## Cultured muscle stem cells from geriatric versus young mice, both given a control GFP adenovirus

Muscle stem cells were isolated from geriatric and young mice and cultured for 72 hours after infection with a control adenovirus expressing GFP. In culture, satellite cells activate, proliferate and begin differentiating into myotubes. Aged satellite cells are known to regenerate muscle less efficiently, and this comparison asks which proteins differ with age under identical culture conditions.

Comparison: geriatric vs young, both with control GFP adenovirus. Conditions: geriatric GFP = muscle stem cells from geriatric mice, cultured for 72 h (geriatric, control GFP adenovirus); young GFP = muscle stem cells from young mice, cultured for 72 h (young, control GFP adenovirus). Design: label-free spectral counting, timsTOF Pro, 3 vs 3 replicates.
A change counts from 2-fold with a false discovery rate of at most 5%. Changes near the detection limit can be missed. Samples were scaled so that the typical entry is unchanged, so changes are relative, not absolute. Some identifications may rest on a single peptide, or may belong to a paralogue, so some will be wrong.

Of 4531 proteins tested, none was higher and 21 lower in “geriatric GFP” than in “young GFP”.

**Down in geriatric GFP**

| symbol | name | fold | consistent replicates |
| --- | --- | --- | --- |
| Xirp2 | Xin actin-binding repeat-containing protein 2 | 16-fold | 3/3 |
| Myh8 | Myosin-8 | 12-fold | 3/3 |
| Lmod3 | Leiomodin-3 | 10-fold | 3/3 |
| Filip1 | Filamin-A-interacting protein 1 | 9.6-fold | 3/3 |
| Pacsin3 | Protein kinase C and casein kinase II substrate protein 3 | 6-fold | 3/3 |
| Nrap | Nebulin-related-anchoring protein | 5.4-fold | 3/3 |
| Actn2 | Alpha-actinin-2 | 5.4-fold | 3/3 |
| Myo18a | Unconventional myosin-XVIIIa | 5-fold | 3/3 |
| Trio | Triple functional domain protein | 3.8-fold | 3/3 |
| Myl6b | Myosin light chain 6B | 3.7-fold | 3/3 |
| Unc45b | Protein unc-45 homolog B | 3.2-fold | 3/3 |
| Xirp1 | Xin actin-binding repeat-containing protein 1 | 2.5-fold | 3/3 |
| Tpm1 | Tropomyosin alpha-1 chain | 2.4-fold | 3/3 |
| Srl | Sarcalumenin | 2.2-fold | 3/3 |
| Myh1 | Myosin-1 | 2.1-fold | 3/3 |

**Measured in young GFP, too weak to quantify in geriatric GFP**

| symbol | protein name | replicates detected |
| --- | --- | --- |
| Dysf | Dysferlin | 3/3 |
| Myh7 | Myosin-7 | 3/3 |
| Ablim1 | Actin-binding LIM protein 1 | 3/3 |
| Myom3 | Myomesin-3 | 3/3 |
| Lmcd1 | LIM and cysteine-rich domains protein 1 | 3/3 |
| Basp1 | Brain acid soluble protein 1 | 3/3 |

The proteins lower in geriatric cells are mostly sarcomeric and myotube-associated, such as Xirp2, neonatal myosin Myh8, leiomodin-3, alpha-actinin-2, Nrap and the myosin chaperone Unc45b. This pattern points to less advanced myogenic differentiation in geriatric cultures. It may partly reflect a smaller proportion of differentiated cells rather than lower levels within each cell.